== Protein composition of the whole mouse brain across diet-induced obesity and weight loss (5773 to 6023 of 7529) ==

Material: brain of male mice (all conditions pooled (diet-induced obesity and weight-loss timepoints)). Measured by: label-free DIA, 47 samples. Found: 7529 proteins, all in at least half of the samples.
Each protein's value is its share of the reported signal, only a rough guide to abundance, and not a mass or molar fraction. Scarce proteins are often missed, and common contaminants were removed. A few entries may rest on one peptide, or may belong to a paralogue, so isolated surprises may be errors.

rank,gene,abundance (ppm),found_in
5773,Spred1,5.1,47/47
5774,Rab3ip,5.1,47/47
5775,Gsg1l,5.1,47/47
5776,Top3b,5.1,47/47
5777,Eepd1,5.1,47/47
5778,Cwf19l1,5.1,47/47
5779,Hdac3,5.1,47/47
5780,Usp13,5.1,47/47
5781,Pomk,5.1,47/47
5782,Adam9,5.1,47/47
5783,Ubac1,5.1,47/47
5784,Serpinb8,5.1,45/47
5785,Vps37a,5.1,47/47
5786,Syt13,5.1,47/47
5787,Morf4l1,5.1,47/47
5788,Pak4,5.1,41/47
5789,Pycard,5.1,47/47
5790,Smpdl3a,5.1,47/47
5791,Ascc1,5.1,47/47
5792,Golga1,5.1,47/47
5793,Dusp14,5.1,47/47
5794,Rtf1,5.1,47/47
5795,Tmod3,5.1,47/47
5796,Ctsh,5.1,46/47
5797,Focad,5,47/47
5798,Dnajc1,5,46/47
5799,Arap2,5,47/47
5800,Espl1,5,41/47
5801,Nub1,5,47/47
5802,Dph2,5,47/47
5803,Mrps18b,5,47/47
5804,Cox19,5,47/47
5805,Ppp1r14c,5,45/47
5806,Hmbs,5,47/47
5807,Trmt1l,5,47/47
5808,Pard6a,5,47/47
5809,Nelfcd,5,47/47
5810,Ifit3,5,47/47
5811,Atp12a,5,47/47
5812,Rbm12b1,5,46/47
5813,Gemin5,5,47/47
5814,Lrtm2,5,47/47
5815,Ppwd1,5,47/47
5816,Abcd1,5,47/47
5817,Znf622,5,47/47
5818,Znf281,5,47/47
5819,Tmem117,5,47/47
5820,Dapk1,5,47/47
5821,Erbb4,5,47/47
5822,Pde8b,5,47/47
5823,Mapda,5,47/47
5824,Slc29a1,5,47/47
5825,Pgm5,5,47/47
5826,Rab28,5,47/47
5827,Rnf41,5,39/47
5828,Ccdc88b,5,47/47
5829,Prpf40b,5,47/47
5830,Atg2a,5,47/47
5831,Reep6,5,47/47
5832,Chrm2,5,47/47
5833,Slc15a2,5,47/47
5834,Ggt1,5,47/47
5835,Rtkn,5,47/47
5836,Wipi1,5,47/47
5837,Snx33,5,47/47
5838,Ankrd44,5,47/47
5839,Tpgs1,5,47/47
5840,Tnrc6b,5,47/47
5841,Hmgcll1,4.9,46/47
5842,Brinp3,4.9,47/47
5843,Ireb2,4.9,47/47
5844,Abcb11,4.9,47/47
5845,Rrp12,4.9,47/47
5846,Inpp5b,4.9,47/47
5847,Lhx5,4.9,31/47
5848,Bnip2,4.9,47/47
5849,Ubtd2,4.9,47/47
5850,Zfp91,4.9,45/47
5851,Sptlc1,4.9,47/47
5852,Speg,4.9,47/47
5853,Gusb,4.9,47/47
5854,Fhl3,4.9,47/47
5855,Ap4m1,4.9,46/47
5856,Kcnmb4,4.9,35/47
5857,Elovl5,4.9,47/47
5858,Nacc1,4.9,47/47
5859,Hmgn2,4.9,47/47
5860,Shroom4,4.9,45/47
5861,Brap,4.9,47/47
5862,Cog4,4.9,47/47
5863,Kcnn3,4.9,47/47
5864,Etfrf1,4.9,47/47
5865,Cog3,4.9,47/47
5866,Plxdc2,4.9,47/47
5867,Dpcd,4.8,47/47
5868,Msh2,4.8,47/47
5869,Igf1r,4.8,47/47
5870,Ddx20,4.8,47/47
5871,Aga,4.8,47/47
5872,Stard9,4.8,47/47
5873,Mettl13,4.8,47/47
5874,Coprs,4.8,47/47
5875,Mrm1,4.8,46/47
5876,Dnmt1,4.8,47/47
5877,Scn3a,4.8,47/47
5878,Atf7ip,4.8,47/47
5879,Gtpbp4,4.8,47/47
5880,St8sia3,4.8,47/47
5881,Cbfb,4.8,47/47
5882,Sap30bp,4.8,47/47
5883,Echdc2,4.8,47/47
5884,Galt,4.8,47/47
5885,Ulk3,4.8,47/47
5886,Ugcg,4.8,47/47
5887,Mtm1,4.8,47/47
5888,Ppp1r37,4.8,47/47
5889,Itpk1,4.8,47/47
5890,Cstf1,4.8,47/47
5891,Wdr24,4.8,47/47
5892,Pxn,4.8,47/47
5893,Kirrel3,4.8,47/47
5894,Rusc1,4.8,47/47
5895,Q8R092,4.8,47/47
5896,Apc2,4.8,47/47
5897,Senp7,4.8,47/47
5898,Slc6a8,4.8,44/47
5899,Ankrd17,4.8,47/47
5900,Tmem151a,4.8,47/47
5901,Myo9a,4.7,47/47
5902,Gpatch11,4.7,47/47
5903,Atg4c,4.7,47/47
5904,Sbf2,4.7,47/47
5905,Sppl2b,4.7,47/47
5906,Tnfaip3,4.7,44/47
5907,Asxl3,4.7,42/47
5908,Celf6,4.7,47/47
5909,Cfap410,4.7,47/47
5910,Ankle2,4.7,47/47
5911,Mrfap1,4.7,47/47
5912,Ssbp3,4.7,47/47
5913,Entpd5,4.7,47/47
5914,Ntaq1,4.7,47/47
5915,Flrt3,4.7,47/47
5916,Ptk7,4.7,47/47
5917,Dnajc27,4.7,47/47
5918,Slc12a4,4.7,47/47
5919,Sowahc,4.7,47/47
5920,Cdk5r1,4.7,47/47
5921,Ptp4a2,4.7,47/47
5922,Slc4a1,4.7,47/47
5923,Ppp1r10,4.7,47/47
5924,Epha5,4.7,47/47
5925,Aifm2,4.7,47/47
5926,Spats2,4.7,47/47
5927,Sgsm2,4.7,47/47
5928,Pi4kb,4.7,47/47
5929,Tssc4,4.7,47/47
5930,Snx24,4.7,47/47
5931,Rbm4b,4.7,47/47
5932,Chil3,4.7,47/47
5933,Samd4b,4.6,47/47
5934,Rps6ka4,4.6,47/47
5935,Cnot4,4.6,47/47
5936,Naa38,4.6,47/47
5937,Kcnk1,4.6,47/47
5938,Slc38a2,4.6,47/47
5939,Nup37,4.6,47/47
5940,Nemf,4.6,47/47
5941,Adcy6,4.6,47/47
5942,Papss2,4.6,47/47
5943,Ubap2,4.6,47/47
5944,Nelfb,4.6,47/47
5945,Smg7,4.6,47/47
5946,Mrps12,4.6,47/47
5947,Gpkow,4.6,47/47
5948,Ugdh,4.6,47/47
5949,Magee1,4.6,47/47
5950,Gnpnat1,4.6,47/47
5951,Papola,4.6,47/47
5952,Chd2,4.6,47/47
5953,Hivep2,4.6,47/47
5954,Dcun1d3,4.6,47/47
5955,Virma,4.6,47/47
5956,Polr2m,4.6,47/47
5957,Cdk8,4.6,47/47
5958,Clcn2,4.6,47/47
5959,Dhcr24,4.6,46/47
5960,Q5EBG8,4.6,47/47
5961,Robo1,4.6,47/47
5962,Cog1,4.6,47/47
5963,Q8K207,4.6,47/47
5964,Dolpp1,4.6,47/47
5965,Enpep,4.6,47/47
5966,Map9,4.6,47/47
5967,Esrrb,4.6,47/47
5968,Fam107a,4.6,47/47
5969,Wdr18,4.6,47/47
5970,Kif13a,4.6,47/47
5971,Bin2,4.6,47/47
5972,Dph1,4.6,47/47
5973,Smad4,4.5,47/47
5974,Lrrfip1,4.5,41/47
5975,Sh3pxd2b,4.5,41/47
5976,Mpv17l,4.5,45/47
5977,Ciao3,4.5,47/47
5978,Psmd10,4.5,47/47
5979,Ttc33,4.5,47/47
5980,Mrpl27,4.5,47/47
5981,Tgfb1i1,4.5,47/47
5982,Pdcd2,4.5,47/47
5983,Kank4,4.5,47/47
5984,Ufsp1,4.5,47/47
5985,Cyb5r4,4.5,47/47
5986,Lrrc58,4.5,47/47
5987,Fbxo4,4.5,47/47
5988,Rbm5,4.5,47/47
5989,Icoslg,4.5,47/47
5990,Specc1l,4.5,47/47
5991,Zc3h11a,4.5,47/47
5992,Epg5,4.5,47/47
5993,Cbx6,4.5,47/47
5994,Krtcap2,4.5,47/47
5995,Mapkap1,4.5,47/47
5996,Igf2r,4.5,47/47
5997,Cc2d1b,4.4,47/47
5998,Galnt17,4.4,47/47
5999,Man2b1,4.4,46/47
6000,Hrh1,4.4,47/47
6001,Nabp2,4.4,47/47
6002,Tsen34,4.4,47/47
6003,Fars2,4.4,47/47
6004,Grk5,4.4,47/47
6005,Dennd1a,4.4,47/47
6006,Crlf3,4.4,47/47
6007,Sbno1,4.4,47/47
6008,Trmt1,4.4,47/47
6009,Cables2,4.4,46/47
6010,Gfm2,4.4,47/47
6011,Senp3,4.4,47/47
6012,Mast2,4.4,45/47
6013,Wdtc1,4.4,47/47
6014,Snn,4.4,47/47
6015,Foxg1,4.4,47/47
6016,Hcn3,4.4,47/47
6017,Poglut3,4.4,47/47
6018,Creld2,4.4,45/47
6019,Alg13,4.4,46/47
6020,Nfia,4.4,47/47
6021,Rbm28,4.4,47/47
6022,Fndc10,4.4,44/47
6023,Itgb2,4.4,47/47